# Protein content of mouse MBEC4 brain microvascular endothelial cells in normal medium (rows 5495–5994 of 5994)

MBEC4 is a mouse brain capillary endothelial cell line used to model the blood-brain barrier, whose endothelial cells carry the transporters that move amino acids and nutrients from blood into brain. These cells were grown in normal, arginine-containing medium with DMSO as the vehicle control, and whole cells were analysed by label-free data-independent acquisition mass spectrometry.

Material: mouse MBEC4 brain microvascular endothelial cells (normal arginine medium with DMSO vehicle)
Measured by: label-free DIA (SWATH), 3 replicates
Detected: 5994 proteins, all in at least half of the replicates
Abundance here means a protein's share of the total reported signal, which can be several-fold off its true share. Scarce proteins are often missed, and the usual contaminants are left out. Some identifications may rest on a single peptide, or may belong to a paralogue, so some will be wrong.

Fgfr1op2; 8.8 ppm
Caskin2; 8.8 ppm
Parp2; 8.7 ppm
Frmd4a; 8.7 ppm
Galnt1; 8.7 ppm
Tpgs1; 8.7 ppm
Mcc; 8.7 ppm
Banp; 8.7 ppm
Notch2; 8.7 ppm
Cdc42ep2; 8.7 ppm
Elof1; 8.7 ppm
Lrch4; 8.7 ppm
Rdh12; 8.7 ppm
Osbpl5; 8.7 ppm
Tanc1; 8.7 ppm
C2cd2; 8.7 ppm
Dgcr6; 8.7 ppm, detected in 2 of 3
Lsm10; 8.7 ppm
Pptc7; 8.7 ppm
Fn3krp; 8.7 ppm
Mfn2; 8.6 ppm
Smarcal1; 8.6 ppm
Kctd5; 8.6 ppm
Ncoa6; 8.6 ppm
Tle3; 8.6 ppm
Iftap; 8.6 ppm
Mustn1; 8.6 ppm
Gng5; 8.6 ppm
D2hgdh; 8.5 ppm
Ankrd50; 8.5 ppm
Trpm7; 8.5 ppm
Nat9; 8.5 ppm
Pcf11; 8.5 ppm
Add2; 8.5 ppm
Znf516; 8.5 ppm
Mbd1; 8.5 ppm
Rhbdf2; 8.5 ppm, detected in 2 of 3
Lactb; 8.5 ppm
Brd7; 8.5 ppm
Shq1; 8.5 ppm
Bmpr2; 8.4 ppm
Syne3; 8.4 ppm
rp9; 8.4 ppm
Tango6; 8.4 ppm
Hectd4; 8.4 ppm
Zhx1; 8.4 ppm
Slc5a6; 8.4 ppm
Arhgap31; 8.4 ppm
Emsy; 8.4 ppm
Cep97; 8.4 ppm
Cbx4; 8.4 ppm
Erlec1; 8.4 ppm
Adarb1; 8.4 ppm
Gprasp3; 8.4 ppm
Cacnb3; 8.4 ppm
Q8VE95 (UPF0598 protein C8orf82 homolog); 8.3 ppm
Znf771; 8.3 ppm
Avpi1; 8.3 ppm
Fas; 8.3 ppm
Fyco1; 8.3 ppm
Cpne8; 8.3 ppm
B4galt7; 8.3 ppm
Ttc5; 8.3 ppm
Rilpl1; 8.2 ppm
Micall1; 8.2 ppm
Rb1cc1; 8.2 ppm
Hltf; 8.2 ppm
Cenph; 8.2 ppm, detected in 2 of 3
Ica1; 8.2 ppm
Cyria; 8.2 ppm
Prpf18; 8.2 ppm
Nucks1; 8.2 ppm
Nudt4; 8.2 ppm
Atad2b; 8.2 ppm
Cenpe; 8.2 ppm
Cibar1; 8.1 ppm
Pbxip1; 8.1 ppm
Tyw1; 8.1 ppm
Fam76a/Fam76b; 8.1 ppm
Pigo; 8.1 ppm
Ccny; 8.1 ppm
Cdyl; 8.1 ppm
Ahdc1; 8.1 ppm
Gtpbp6; 8.1 ppm, detected in 2 of 3
Arid4b; 8 ppm
Pdzd11; 8 ppm
Tmem131; 8 ppm
Ddx49; 8 ppm
Papolg; 8 ppm
Ppm1e; 8 ppm
Abhd5; 8 ppm
Lrrc14; 8 ppm
Mthfsl; 8 ppm
Rpusd2; 8 ppm
Cenpv; 8 ppm
Phlpp2; 8 ppm
Ccn2; 7.9 ppm, detected in 2 of 3
Mgme1; 7.9 ppm
Micos13; 7.9 ppm
Fam204a; 7.9 ppm
Coil; 7.9 ppm
Mrps12; 7.9 ppm
Prkrip1; 7.9 ppm
Piezo1; 7.9 ppm
Foxp1; 7.8 ppm
Chid1; 7.8 ppm
Arhgef11; 7.8 ppm
Nptxr; 7.8 ppm
Aplp2; 7.8 ppm
Orc6; 7.8 ppm
Kbtbd2; 7.8 ppm
Rtf2; 7.8 ppm
Kat5; 7.8 ppm, detected in 2 of 3
Q9CRC3 (UPF0235 protein C15orf40 homolog); 7.8 ppm
Znf143; 7.8 ppm
Uxs1; 7.7 ppm
Paox; 7.7 ppm
Rufy2; 7.7 ppm
Tcf20; 7.7 ppm
Rmnd1; 7.7 ppm
Fam210a; 7.7 ppm
Helz; 7.7 ppm
Ccdc59; 7.7 ppm
Riox2; 7.6 ppm
Tnrc6c; 7.6 ppm
Mthfd2l; 7.6 ppm
Ska1; 7.6 ppm
Med31; 7.6 ppm
Rnf121; 7.6 ppm
Tbc1d12; 7.6 ppm
Wdr35; 7.5 ppm
Cnot6l; 7.5 ppm
Runx1; 7.5 ppm
Arhgap30/Arhgap32/Arhgap33; 7.5 ppm
Mlxip; 7.5 ppm
Stk39; 7.5 ppm
Lancl3; 7.5 ppm
Slc29a2; 7.5 ppm
Gstcd; 7.5 ppm
Trex1; 7.4 ppm
Zdhhc5; 7.4 ppm
Galnt4; 7.4 ppm
Crls1; 7.4 ppm
Il6st; 7.4 ppm
Polr3d; 7.3 ppm
Foxm1; 7.3 ppm
Hdac3; 7.3 ppm
Atp2c1; 7.3 ppm
Mgst3; 7.3 ppm
Znf219; 7.3 ppm
Mier3; 7.2 ppm, detected in 2 of 3
Abcc5; 7.2 ppm
Man2c1; 7.2 ppm
Evi5; 7.2 ppm
Stk4; 7.2 ppm
R3hdm1; 7.2 ppm
Cdkn2b; 7.2 ppm
Mocs3; 7.2 ppm
Gkap1; 7.2 ppm
Vps37a; 7.2 ppm
Grk6/Grk4/Grk5; 7.1 ppm
Sirt6; 7.1 ppm
Slc4a7; 7.1 ppm
Ggnbp2; 7.1 ppm
Melk; 7.1 ppm
Ino80e; 7.1 ppm
Lrig1; 7.1 ppm
Gigyf1; 7.1 ppm
Ttk; 7.1 ppm
Hps5; 7 ppm
Ablim1; 7 ppm
Nopchap1; 7 ppm
Dnajb2; 7 ppm
Capn7; 7 ppm
Rapgef1; 7 ppm
Itm2c; 7 ppm
Maco1; 6.9 ppm
N4bp2l2; 6.9 ppm
Zeb2; 6.9 ppm
R3hcc1l; 6.9 ppm
Lin54; 6.9 ppm
Qsox2; 6.9 ppm
Cd72; 6.9 ppm
Gtf2h3; 6.9 ppm, detected in 2 of 3
Zbtb11; 6.9 ppm
Pla2g12a; 6.9 ppm
Vti1a; 6.8 ppm
Q8R3Y5 (Uncharacterized protein C19orf47 homolog); 6.8 ppm
Naaa; 6.8 ppm
Tatdn3; 6.8 ppm
Igtp; 6.8 ppm
Nudt7; 6.8 ppm
Gpr180; 6.8 ppm
Nsun6; 6.8 ppm
Fndc3a; 6.8 ppm
Aff1; 6.8 ppm
Smg5; 6.8 ppm
Plpp2; 6.7 ppm
Rasal2; 6.7 ppm
Top3a; 6.7 ppm
Bmi1; 6.7 ppm
Arhgap11a; 6.7 ppm
Efcab7; 6.7 ppm
Trpm4; 6.7 ppm, detected in 2 of 3
Larp1b; 6.7 ppm
Cd109; 6.6 ppm
Ercc4; 6.6 ppm
P3h3; 6.6 ppm
Icmt; 6.6 ppm
Tprn; 6.6 ppm
Camk1d; 6.6 ppm
Suv39h1; 6.6 ppm, detected in 2 of 3
Smim7; 6.6 ppm
Tmem129; 6.6 ppm
Sh3bp2; 6.6 ppm
Pop7; 6.6 ppm
Slc25a30; 6.6 ppm
Tomm5; 6.5 ppm
Ap4b1; 6.5 ppm
Clk4/Clk1; 6.5 ppm
Traf3; 6.5 ppm
Uimc1; 6.4 ppm
Usp28; 6.4 ppm
Rlim; 6.4 ppm
Flywch1; 6.4 ppm
Resf1; 6.4 ppm
Plekha2; 6.3 ppm
Gmpr; 6.3 ppm
Pars2; 6.3 ppm
Apobr; 6.3 ppm
Terf1; 6.3 ppm
Ap4s1; 6.3 ppm
Map2k5; 6.3 ppm
Blm; 6.3 ppm
Map2k6; 6.3 ppm
Abhd11; 6.3 ppm
Crip1; 6.3 ppm
Ptma; 6.3 ppm
Chtf8; 6.3 ppm
Igfbp7; 6.3 ppm
Dtnb; 6.3 ppm
Tpd52l1; 6.2 ppm
Mkrn1; 6.2 ppm
Cln6; 6.2 ppm
Zmym1; 6.2 ppm
Nbea; 6.1 ppm
Gatad1; 6.1 ppm
Otud5; 6.1 ppm
N4bp2; 6.1 ppm
Gmip; 6.1 ppm
Golga4; 6.1 ppm
Tnk2; 6.1 ppm
Borcs7; 6.1 ppm
Gas2l3; 6.1 ppm
Wdr41; 6.1 ppm
Cenpu; 6 ppm
Usp30; 6 ppm
Arhgap21; 6 ppm
Haspin; 6 ppm, detected in 2 of 3
Aen; 6 ppm, detected in 2 of 3
Atg4a; 6 ppm
Ireb2; 6 ppm
Slc9a1; 6 ppm
Rpusd1; 6 ppm, detected in 2 of 3
Mttp; 6 ppm
Itfg2; 5.9 ppm
Usp32; 5.9 ppm
Nbeal1; 5.9 ppm
Rfxap; 5.9 ppm
Wwtr1; 5.9 ppm
Tm2d2; 5.9 ppm
Tti1; 5.8 ppm
Med7; 5.8 ppm
Dcun1d3; 5.8 ppm
Kdm3a; 5.8 ppm
Pms2; 5.8 ppm
Trmt44; 5.8 ppm, detected in 2 of 3
Zbtb21; 5.8 ppm
Slc50a1; 5.8 ppm
Nfya; 5.7 ppm
Ak6; 5.7 ppm, detected in 2 of 3
Dcaf1; 5.7 ppm
Retsat; 5.7 ppm
Rbm47; 5.7 ppm
Dtx2; 5.7 ppm
Leprotl1; 5.7 ppm
Ggps1; 5.6 ppm
Dis3l; 5.6 ppm
Nfkbie; 5.6 ppm
Slc35a2; 5.6 ppm
Urgcp; 5.6 ppm
Zc3h8; 5.6 ppm
Ranbp6; 5.6 ppm
Col6a1; 5.6 ppm
Ap5z1; 5.5 ppm
Ino80b; 5.5 ppm
Flcn; 5.5 ppm
Fmn1; 5.5 ppm
Wdr24; 5.5 ppm
Ccdc28a; 5.5 ppm
Q9CR55 (UPF0547 protein C16orf87 homolog); 5.5 ppm
Cdkn2d; 5.5 ppm, detected in 2 of 3
Acbd4; 5.5 ppm
Tmcc1; 5.4 ppm
Zfand2b; 5.4 ppm
Tfeb; 5.4 ppm
Gle1; 5.4 ppm, detected in 2 of 3
Desi2; 5.4 ppm, detected in 2 of 3
Ess2; 5.4 ppm
Sowahc; 5.4 ppm
Mrps18c; 5.4 ppm
Sorbs1; 5.3 ppm
Adipor1; 5.3 ppm
Gpatch4; 5.3 ppm
Thbs1; 5.3 ppm
Pol; 5.3 ppm
Abhd6; 5.3 ppm, detected in 2 of 3
Dync2li1; 5.3 ppm
Nphp1; 5.2 ppm
Aknad1; 5.2 ppm, detected in 2 of 3
Prdm15; 5.2 ppm
Zhx3; 5.2 ppm
Fancd2; 5.2 ppm
Cebpd; 5.2 ppm
Slc66a1; 5.1 ppm, detected in 2 of 3
Dcaf5; 5.1 ppm
Tnfrsf23; 5.1 ppm
B1ARW8 (Uncharacterized protein C1orf122 homolog); 5.1 ppm
Mef2a; 5.1 ppm, detected in 2 of 3
Rab43; 5.1 ppm
Tbc1d13; 5.1 ppm
Ak5; 5.1 ppm
Foxc2; 5 ppm
Pgap1; 5 ppm
Tnfrsf10b; 5 ppm, detected in 2 of 3
Ankrd11; 5 ppm
Pi4k2b; 5 ppm
Rangrf; 5 ppm
Slc25a19; 4.9 ppm
Mtcl2; 4.9 ppm, detected in 2 of 3
Xpa; 4.9 ppm
Upp1; 4.9 ppm
Tpst1; 4.9 ppm
Vldlr; 4.9 ppm
Tmem68; 4.8 ppm
Hace1; 4.8 ppm
Snip1; 4.8 ppm
Mtcl1; 4.8 ppm
Chfr; 4.8 ppm
Rfx5; 4.8 ppm
Kbtbd4; 4.8 ppm
Apc; 4.8 ppm
Arfrp1; 4.7 ppm
Znf451; 4.7 ppm
Bard1; 4.7 ppm
Tusc1; 4.7 ppm
Bub1; 4.7 ppm, detected in 2 of 3
Plaur; 4.6 ppm, detected in 2 of 3
Alg13; 4.6 ppm
Brf1; 4.6 ppm, detected in 2 of 3
Msantd2; 4.6 ppm, detected in 2 of 3
Cfap298; 4.6 ppm
Thap12; 4.6 ppm
Atg13; 4.6 ppm
Lipe; 4.6 ppm
Rpgrip1l; 4.5 ppm
Aebp2; 4.5 ppm
Znf277; 4.5 ppm
Crebbp; 4.5 ppm
Pkig; 4.5 ppm, detected in 2 of 3
Cox18; 4.4 ppm, detected in 2 of 3
Trim27; 4.4 ppm, detected in 2 of 3
Rbm45; 4.4 ppm
Mospd1; 4.4 ppm
Cyp4f16; 4.3 ppm
Klhl26; 4.3 ppm, detected in 2 of 3
Pisd; 4.3 ppm
Ttyh3; 4.3 ppm
Atf2; 4.2 ppm
Hif1an; 4.2 ppm
Vgll3; 4.2 ppm, detected in 2 of 3
Dennd2a; 4.2 ppm, detected in 2 of 3
Pradc1; 4.2 ppm
Mitd1; 4.1 ppm
Zdhhc18; 4.1 ppm
Cep57; 4.1 ppm, detected in 2 of 3
Arrdc1; 4.1 ppm
Tsr3; 4.1 ppm, detected in 2 of 3
Xpr1; 4 ppm, detected in 2 of 3
Nfia; 4 ppm
Polr3c; 4 ppm
Kif1c; 4 ppm
Fbln2; 4 ppm
Tpm2; 4 ppm
Map4k3; 3.9 ppm
Nab1; 3.9 ppm
Ckap2l; 3.9 ppm
Amotl2; 3.8 ppm
Vps9d1; 3.8 ppm
Faap100; 3.8 ppm
Tepsin; 3.8 ppm
Mtmr9; 3.8 ppm
Elf1; 3.7 ppm
Dnal1; 3.7 ppm, detected in 2 of 3
Bltp3a; 3.7 ppm, detected in 2 of 3
Trpv4; 3.7 ppm, detected in 2 of 3
Bcam; 3.7 ppm
Lpcat4; 3.6 ppm
Selenoo; 3.6 ppm
Ferry3; 3.6 ppm
Pls1; 3.6 ppm, detected in 2 of 3
Dnase1l1; 3.6 ppm, detected in 2 of 3
Ccdc92; 3.6 ppm, detected in 2 of 3
Kdm6a; 3.6 ppm
Exd2; 3.6 ppm
Fhip1b; 3.5 ppm
Cdca2; 3.5 ppm
Atp11b; 3.5 ppm
Pik3r2; 3.5 ppm
Gli3; 3.5 ppm
Itfg1; 3.5 ppm
Arv1; 3.5 ppm
Daglb; 3.4 ppm
Gorasp1; 3.4 ppm
Pank2; 3.4 ppm
Gtf2h1; 3.4 ppm
Tmem39b; 3.4 ppm
B3galt6; 3.4 ppm
Qser1; 3.3 ppm
Trim35; 3.3 ppm, detected in 2 of 3
Maff; 3.3 ppm, detected in 2 of 3
Ncoa2; 3.3 ppm
Pdp1; 3.3 ppm
Mettl9; 3.3 ppm, detected in 2 of 3
Cdk2ap1; 3.3 ppm
Sdhaf1; 3.2 ppm
Npas4; 3.2 ppm, detected in 2 of 3
Znf574; 3.2 ppm
Hrob; 3.1 ppm
Trim26; 3.1 ppm
Rcbtb1; 3 ppm
C1ra; 3 ppm
Wdcp; 3 ppm
Cbx6; 2.9 ppm
Irak4; 2.9 ppm
Siva1; 2.9 ppm, detected in 2 of 3
Axin1; 2.9 ppm
Furin; 2.9 ppm, detected in 2 of 3
Rad54b; 2.9 ppm
Wrn; 2.9 ppm
Plcl2; 2.9 ppm
Ankrd10; 2.9 ppm
Fat4; 2.8 ppm, detected in 2 of 3
Neil3; 2.8 ppm
Usp46; 2.7 ppm
Znf22; 2.7 ppm, detected in 2 of 3
Znf281; 2.7 ppm
Nek8; 2.7 ppm
Tspyl4; 2.7 ppm
Lysmd1; 2.6 ppm
Mlx; 2.6 ppm
Ssna1; 2.6 ppm, detected in 2 of 3
Sike1; 2.6 ppm
Wdr83; 2.6 ppm
Phf14; 2.6 ppm, detected in 2 of 3
Ttf1; 2.5 ppm
Sgo2a; 2.5 ppm, detected in 2 of 3
Magi1; 2.5 ppm
Tef; 2.4 ppm, detected in 2 of 3
Hoxa5; 2.4 ppm
Mvb12b; 2.4 ppm
Zmat3; 2.4 ppm, detected in 2 of 3
Armcx4; 2.4 ppm
Antxr2; 2.4 ppm
Mex3c; 2.4 ppm, detected in 2 of 3
Mtbp; 2.4 ppm, detected in 2 of 3
Setdb2; 2.3 ppm
Dnmt3a; 2.3 ppm
Xylt2; 2.3 ppm
Leprot; 2.2 ppm
Fam104a; 2.1 ppm
Pyroxd1; 2.1 ppm, detected in 2 of 3
Znf131; 2.1 ppm, detected in 2 of 3
Fosl1; 2.1 ppm, detected in 2 of 3
Cgn; 2 ppm
Kat8; 1.7 ppm, detected in 2 of 3
Zfpm2; 1.7 ppm, detected in 2 of 3
Mpc1; 1.6 ppm, detected in 2 of 3
Stard4; 1.6 ppm, detected in 2 of 3
Tbc1d20; 1.6 ppm, detected in 2 of 3
Yif1a; 1.5 ppm
Rexo1; 1.2 ppm, detected in 2 of 3
Coro1a; 1.2 ppm
Zfand5; 1.1 ppm, detected in 2 of 3
Saysd1; 1.1 ppm
Dipk1a; 0.92 ppm, detected in 2 of 3
Zbtb1; 0.85 ppm, detected in 2 of 3
Mynn; 0.82 ppm, detected in 2 of 3
Ccne2; 0.81 ppm, detected in 2 of 3
Baiap2l1; 0.75 ppm, detected in 2 of 3